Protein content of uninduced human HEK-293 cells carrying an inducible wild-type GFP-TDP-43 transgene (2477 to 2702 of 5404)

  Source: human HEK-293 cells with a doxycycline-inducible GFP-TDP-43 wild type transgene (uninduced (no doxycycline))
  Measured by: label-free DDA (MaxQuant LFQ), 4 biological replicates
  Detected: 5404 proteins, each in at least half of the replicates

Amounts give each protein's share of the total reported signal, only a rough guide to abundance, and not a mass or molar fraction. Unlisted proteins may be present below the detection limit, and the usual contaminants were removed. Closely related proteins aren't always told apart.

2477. AT-rich interactive domain-containing protein 4B (ARID4B)  36 ppm
2478. RNA-binding protein 12B (RBM12B)  36 ppm
2479. NF-kappa-B essential modulator (IKBKG)  36 ppm
2480. Erlin-1 (ERLIN1)  36 ppm
2481. ATP-binding cassette sub-family C member 4 (ABCC4)  36 ppm
2482. FAD synthase (FLAD1)  36 ppm
2483. Dolichyl-phosphate beta-glucosyltransferase (ALG5)  36 ppm
2484. Rho guanine nucleotide exchange factor 7 (ARHGEF7)  36 ppm
2485. Sphingosine-1-phosphate lyase 1 (SGPL1)  36 ppm
2486. Protein regulator of cytokinesis 1 (PRC1)  36 ppm
2487. ER membrane protein complex subunit 8 (EMC8)  36 ppm
2488. Ubiquitin-protein ligase E3A (UBE3A)  36 ppm
2489. BAG family molecular chaperone regulator 5 (BAG5)  35 ppm
2490. Thymocyte nuclear protein 1 (THYN1)  35 ppm
2491. TBC1 domain family member 13 (TBC1D13)  35 ppm
2492. Large ribosomal subunit protein mL54 (MRPL54)  35 ppm
2493. EKC/KEOPS complex subunit TP53RK (TP53RK)  35 ppm
2494. Beta-galactosidase (GLB1)  35 ppm
2495. Prostaglandin F2 receptor negative regulator (PTGFRN)  35 ppm
2496. Large ribosomal subunit protein mL53 (MRPL53)  35 ppm
2497. E3 ubiquitin-protein ligase HERC2 (HERC2)  35 ppm
2498. DCN1-like protein 1 (DCUN1D1)  35 ppm
2499. Translation initiation factor eIF2B subunit beta (EIF2B2)  35 ppm
2500. Zinc finger MYM-type protein 3 (ZMYM3)  35 ppm
2501. Cyclin-dependent kinase 9 (CDK9)  35 ppm
2502. Guanine nucleotide-binding protein-like 1 (GNL1)  35 ppm
2503. Regulator of microtubule dynamics protein 3 (RMDN3)  35 ppm
2504. Mitochondrial glutamate carrier 1 (SLC25A22)  35 ppm
2505. E3 ubiquitin-protein ligase RING1 (RING1)  35 ppm
2506. Small acidic protein (SMAP)  35 ppm
2507. Lysine-rich nucleolar protein 1 (KNOP1)  35 ppm
2508. Striatin-4 (STRN4)  35 ppm
2509. NPC intracellular cholesterol transporter 2 (NPC2)  35 ppm
2510. Ankyrin repeat domain-containing protein 17 (ANKRD17)  35 ppm
2511. Ribosome quality control complex subunit NEMF (NEMF)  35 ppm
2512. SAP30-binding protein (SAP30BP)  35 ppm
2513. Something about silencing protein 10 (UTP3)  35 ppm
2514. Anaphase-promoting complex subunit 1 (ANAPC1)  35 ppm
2515. NIF3-like protein 1 (NIF3L1)  35 ppm
2516. THO complex subunit 7 (THOC7)  35 ppm
2517. Sorting nexin-9 (SNX9)  35 ppm
2518. Regulator of nonsense transcripts 2 (UPF2)  35 ppm
2519. Endoribonuclease Dicer (DICER1)  35 ppm
2520. mRNA-decapping enzyme 1A (DCP1A)  35 ppm
2521. FAST kinase domain-containing protein 2, mitochondrial (FASTKD2)  35 ppm
2522. Chromodomain-helicase-DNA-binding protein 8 (CHD8)  35 ppm
2523. Endothelin-converting enzyme 1 (ECE1)  35 ppm
2524. Serine/threonine-protein kinase 4 (STK4)  35 ppm
2525. N(6)-adenosine-methyltransferase catalytic subunit METTL3 (METTL3)  35 ppm
2526. Mitochondrial antiviral-signaling protein (MAVS)  35 ppm
2527. Protein unc-119 homolog B (UNC119B)  34 ppm
2528. Rab-like protein 6 (RABL6)  34 ppm
2529. Dual E2 ubiquitin-conjugating enzyme/E3 ubiquitin-protein ligase BIRC6 (BIRC6)  34 ppm
2530. Golgi-associated PDZ and coiled-coil motif-containing protein (GOPC)  34 ppm
2531. Disco-interacting protein 2 homolog B (DIP2B)  34 ppm
2532. Thioredoxin reductase 2, mitochondrial (TXNRD2)  34 ppm
2533. Vacuolar protein sorting-associated protein 45 (VPS45)  34 ppm
2534. Kinesin light chain 4 (KLC4)  34 ppm
2535. Protein ZNRD2 (ZNRD2)  34 ppm
2536. Transcription initiation factor IIB (GTF2B)  34 ppm
2537. Large ribosomal subunit protein uL30m (MRPL30)  34 ppm, found in 3 of 4
2538. Translation initiation factor eIF2B subunit delta (EIF2B4)  34 ppm
2539. UBX domain-containing protein 1 (UBXN1)  34 ppm
2540. TBC1 domain family member 4 (TBC1D4)  34 ppm
2541. Protein kinase C and casein kinase substrate in neurons protein 3 (PACSIN3)  34 ppm
2542. Choline-phosphate cytidylyltransferase A (PCYT1A)  34 ppm
2543. Ubiquitin carboxyl-terminal hydrolase 47 (USP47)  34 ppm
2544. Scavenger receptor class B member 1 (SCARB1)  34 ppm
2545. Zinc finger protein 428 (ZNF428)  34 ppm
2546. BTB/POZ domain-containing protein KCTD15 (KCTD15)  34 ppm
2547. WD repeat-containing protein 74 (WDR74)  34 ppm
2548. F-box-like/WD repeat-containing protein TBL1XR1 (TBL1XR1)  34 ppm
2549. Regulator of G-protein signaling 10 (RGS10)  34 ppm
2550. CYFIP-related Rac1 interactor B (CYRIB)  34 ppm
2551. Complex I assembly factor TIMMDC1, mitochondrial (TIMMDC1)  34 ppm
2552. cAMP-dependent protein kinase type I-alpha regulatory subunit (PRKAR1A)  34 ppm
2553. Signal peptidase complex subunit 3 (SPCS3)  34 ppm
2554. Syntaxin-18 (STX18)  34 ppm
2555. Protein Niban 2 (NIBAN2)  34 ppm
2556. Methylated-DNA--protein-cysteine methyltransferase (MGMT)  34 ppm
2557. PHD finger protein 3 (PHF3)  34 ppm
2558. Flotillin-1 (FLOT1)  34 ppm
2559. Mannose-1-phosphate guanylyltransferase catalytic subunit beta (GMPPB)  34 ppm
2560. DNA/RNA-binding protein KIN17 (KIN)  34 ppm
2561. CGG triplet repeat-binding protein 1 (CGGBP1)  34 ppm
2562. COMM domain-containing protein 8 (COMMD8)  33 ppm
2563. Eukaryotic initiation factor 4A-II (EIF4A2)  33 ppm
2564. Lipoma-preferred partner (LPP)  33 ppm
2565. ER membrane protein complex subunit 2 (EMC2)  33 ppm
2566. Actin-histidine N-methyltransferase (SETD3)  33 ppm
2567. Amyloid-beta precursor protein (APP)  33 ppm
2568. Tubulin beta-2A chain (TUBB2A)  33 ppm, found in 3 of 4
2569. Tumor susceptibility gene 101 protein (TSG101)  33 ppm
2570. Acyl-CoA 6-desaturase (FADS2)  33 ppm
2571. Phosphatidylinositol transfer protein alpha isoform (PITPNA)  33 ppm
2572. MAX gene-associated protein (MGA)  33 ppm
2573. Large ribosomal subunit protein uL3m (MRPL3)  33 ppm
2574. LIM and cysteine-rich domains protein 1 (LMCD1)  33 ppm
2575. Ubiquitin carboxyl-terminal hydrolase 36 (USP36)  33 ppm
2576. Interferon-inducible double-stranded RNA-dependent protein kinase activator A (PRKRA)  33 ppm
2577. Serine/threonine-protein phosphatase 4 regulatory subunit 2 (PPP4R2)  33 ppm
2578. Neurabin-2 (PPP1R9B)  33 ppm
2579. Receptor-type tyrosine-protein phosphatase F (PTPRF)  33 ppm
2580. Separin (ESPL1)  33 ppm
2581. Mitochondrial inner membrane protein OXA1L (OXA1L)  33 ppm
2582. UPF0489 protein C5orf22 (C5orf22)  33 ppm
2583. Methylmalonate-semialdehyde/malonate-semialdehyde dehydrogenase [acylating], mitochondrial (ALDH6A1)  33 ppm
2584. Lipoamide acyltransferase component of branched-chain alpha-keto acid dehydrogenase complex, mitochondrial (DBT)  33 ppm
2585. Coiled-coil domain-containing protein 12 (CCDC12)  33 ppm
2586. ELKS/Rab6-interacting/CAST family member 1 (ERC1)  33 ppm
2587. NADH dehydrogenase [ubiquinone] 1 beta subcomplex subunit 5, mitochondrial (NDUFB5)  33 ppm
2588. Muskelin (MKLN1)  33 ppm
2589. Mth938 domain-containing protein (AAMDC)  33 ppm
2590. Mitochondrial intermembrane space import and assembly protein 40 (CHCHD4)  33 ppm
2591. Endoplasmic reticulum membrane protein complex subunit 7 (EMC7)  33 ppm
2592. 1,4-alpha-glucan-branching enzyme (GBE1)  33 ppm
2593. GDP-mannose 4,6 dehydratase (GMDS)  33 ppm
2594. PDZ domain-containing protein GIPC1 (GIPC1)  33 ppm
2595. Acyl-coenzyme A thioesterase 9, mitochondrial (ACOT9)  33 ppm
2596. AP-3 complex subunit mu-1 (AP3M1)  33 ppm
2597. HLA class I histocompatibility antigen, C alpha chain (HLA-C)  33 ppm
2598. A-kinase anchor protein 9 (AKAP9)  33 ppm
2599. Polycomb protein SUZ12 (SUZ12)  33 ppm
2600. Gem-associated protein 4 (GEMIN4)  33 ppm
2601. Dehydrogenase/reductase SDR family member 7 (DHRS7)  33 ppm
2602. Cytoplasmic dynein 1 light intermediate chain 2 (DYNC1LI2)  33 ppm
2603. Ras-related protein Rab-1B (RAB1B)  33 ppm, found in 3 of 4
2604. Ephrin type-A receptor 2 (EPHA2)  32 ppm
2605. Secretory carrier-associated membrane protein 2 (SCAMP2)  32 ppm
2606. Ribosomal RNA-processing protein 7 homolog A (RRP7A)  32 ppm
2607. Mitotic spindle assembly checkpoint protein MAD2A (MAD2L1)  32 ppm
2608. Guanine nucleotide-binding protein subunit alpha-13 (GNA13)  32 ppm
2609. Mediator of RNA polymerase II transcription subunit 1 (MED1)  32 ppm
2610. Histone PARylation factor 1 (HPF1)  32 ppm
2611. Ras suppressor protein 1 (RSU1)  32 ppm
2612. Intraflagellar transport protein 27 homolog (IFT27)  32 ppm
2613. Leucine zipper transcription factor-like protein 1 (LZTFL1)  32 ppm
2614. Heterogeneous nuclear ribonucleoprotein L-like (HNRNPLL)  32 ppm
2615. Protein transport protein Sec24A (SEC24A)  32 ppm
2616. Alanyl-tRNA editing protein Aarsd1 (AARSD1)  32 ppm
2617. Sodium-dependent neutral amino acid transporter B(0)AT2 (SLC6A15)  32 ppm
2618. Corrinoid adenosyltransferase MMAB (MMAB)  32 ppm
2619. Exocyst complex component 5 (EXOC5)  32 ppm
2620. tRNA (guanine(37)-N(1))-methyltransferase (TRMT5)  32 ppm
2621. GPI-anchor transamidase component PIGS (PIGS)  32 ppm
2622. Prolyl 4-hydroxylase subunit alpha-2 (P4HA2)  32 ppm
2623. Geranylgeranyl pyrophosphate synthase (GGPS1)  32 ppm
2624. Guanine nucleotide-binding protein G(I)/G(S)/G(O) subunit gamma-5 (GNG5)  32 ppm, found in 2 of 4
2625. ADP-ribosylation factor-like protein 6-interacting protein 4 (ARL6IP4)  32 ppm
2626. Diphosphoinositol polyphosphate phosphohydrolase NUDT4B (NUDT4B/NUDT4)  32 ppm
2627. Protein CMSS1 (CMSS1)  32 ppm
2628. Dimethyladenosine transferase 2, mitochondrial (TFB2M)  32 ppm
2629. Phosphatidylinositol 4-kinase alpha (PI4KA)  32 ppm
2630. NPC intracellular cholesterol transporter 1 (NPC1)  32 ppm
2631. Sarcolemmal membrane-associated protein (SLMAP)  32 ppm
2632. Methionine synthase reductase (MTRR)  32 ppm
2633. Eukaryotic peptide chain release factor GTP-binding subunit ERF3B (GSPT2)  32 ppm, found in 3 of 4
2634. Syntaxin-4 (STX4)  32 ppm
2635. Cytosolic 5'-nucleotidase 3A (NT5C3A)  32 ppm
2636. Rab11 family-interacting protein 1 (RAB11FIP1)  32 ppm
2637. Protein CIP2A (CIP2A)  31 ppm
2638. DNA polymerase delta subunit 2 (POLD2)  31 ppm
2639. Borealin (CDCA8)  31 ppm
2640. Damage-control phosphatase ARMT1 (ARMT1)  31 ppm
2641. Nuclear receptor corepressor 1 (NCOR1)  31 ppm
2642. Transcriptional repressor CTCF (CTCF)  31 ppm
2643. Cation-dependent mannose-6-phosphate receptor (M6PR)  31 ppm
2644. Succinate-semialdehyde dehydrogenase, mitochondrial (ALDH5A1)  31 ppm
2645. Centrosomal protein of 55 kDa (CEP55)  31 ppm
2646. BH3-interacting domain death agonist (BID)  31 ppm
2647. Plexin-B2 (PLXNB2)  31 ppm
2648. Nuclear speckle splicing regulatory protein 1 (NSRP1)  31 ppm
2649. HAUS augmin-like complex subunit 3 (HAUS3)  31 ppm
2650. U3 small nucleolar RNA-associated protein 25 homolog (UTP25)  31 ppm
2651. Putative phospholipase B-like 2 (PLBD2)  31 ppm
2652. Leucine-rich repeat-containing protein 57 (LRRC57)  31 ppm
2653. von Willebrand factor A domain-containing protein 8 (VWA8)  31 ppm
2654. Protein Wiz (WIZ)  31 ppm
2655. Sphingomyelin phosphodiesterase 4 (SMPD4)  31 ppm
2656. Translocation protein SEC62 (SEC62)  31 ppm
2657. Selenoprotein F (SELENOF)  31 ppm
2658. Rho GTPase-activating protein 5 (ARHGAP5)  31 ppm
2659. Cilia- and flagella-associated protein 20 (CFAP20)  31 ppm
2660. Mannose-1-phosphate guanylyltransferase regulatory subunit alpha (GMPPA)  31 ppm
2661. Procollagen-lysine,2-oxoglutarate 5-dioxygenase 2 (PLOD2)  31 ppm
2662. Protein PAXX (PAXX)  31 ppm
2663. Formin-binding protein 1 (FNBP1)  31 ppm
2664. Tubulin beta-4A chain (TUBB4A)  31 ppm
2665. Pyridoxine-5'-phosphate oxidase (PNPO)  31 ppm
2666. Pre-mRNA cleavage complex 2 protein Pcf11 (PCF11)  31 ppm
2667. Stromal cell-derived factor 2-like protein 1 (SDF2L1)  31 ppm
2668. Histone-lysine N-methyltransferase SETD7 (SETD7)  31 ppm
2669. Thyroid receptor-interacting protein 6 (TRIP6)  31 ppm
2670. Origin recognition complex subunit 4 (ORC4)  31 ppm
2671. Cytochrome b-c1 complex subunit 8 (UQCRQ)  31 ppm, found in 3 of 4
2672. Large ribosomal subunit protein uL4m (MRPL4)  31 ppm
2673. Cytoplasmic dynein 2 heavy chain 1 (DYNC2H1)  31 ppm
2674. Ubiquitin domain-containing protein UBFD1 (UBFD1)  31 ppm
2675. Tyrosine-protein kinase Yes (YES1)  31 ppm
2676. N-alpha-acetyltransferase 20 (NAA20)  31 ppm, found in 3 of 4
2677. Lysosomal alpha-glucosidase (GAA)  31 ppm
2678. Protein cholesin (CHLSN)  31 ppm
2679. Liprin-alpha-1 (PPFIA1)  31 ppm
2680. Guanine nucleotide-binding protein G(i) subunit alpha-3 (GNAI3)  31 ppm
2681. Metaxin-2 (MTX2)  31 ppm
2682. Coiled-coil domain-containing protein 134 (CCDC134)  30 ppm
2683. Histone-lysine N-methyltransferase EHMT1 (EHMT1)  30 ppm
2684. Arginase-2, mitochondrial (ARG2)  30 ppm
2685. Phosphatidylinositol 5-phosphate 4-kinase type-2 gamma (PIP4K2C)  30 ppm
2686. Pre-mRNA-splicing factor ISY1 homolog (ISY1)  30 ppm
2687. Centrosomal protein of 131 kDa (CEP131)  30 ppm
2688. Acetyl-coenzyme A synthetase 2-like, mitochondrial (ACSS1)  30 ppm
2689. ATPase WRNIP1 (WRNIP1)  30 ppm
2690. NADH dehydrogenase [ubiquinone] 1 alpha subcomplex subunit 13 (NDUFA13)  30 ppm
2691. Long-chain-fatty-acid--CoA ligase 4 (ACSL4)  30 ppm
2692. Kinesin-like protein KIF22 (KIF22)  30 ppm
2693. Integrator complex subunit 14 (INTS14)  30 ppm
2694. Serine/threonine-protein phosphatase 1 regulatory subunit 10 (PPP1R10)  30 ppm
2695. Importin subunit alpha-5 (KPNA1)  30 ppm
2696. DnaJ homolog subfamily C member 21 (DNAJC21)  30 ppm
2697. Coiled-coil domain-containing protein 43 (CCDC43)  30 ppm
2698. THUMP domain-containing protein 1 (THUMPD1)  30 ppm
2699. Small ribosomal subunit protein uS12 (RPS23)  30 ppm
2700. Activating transcription factor 7-interacting protein 1 (ATF7IP)  30 ppm
2701. Protein MEMO1 (MEMO1)  30 ppm
2702. Nucleoporin NUP188 (NUP188)  30 ppm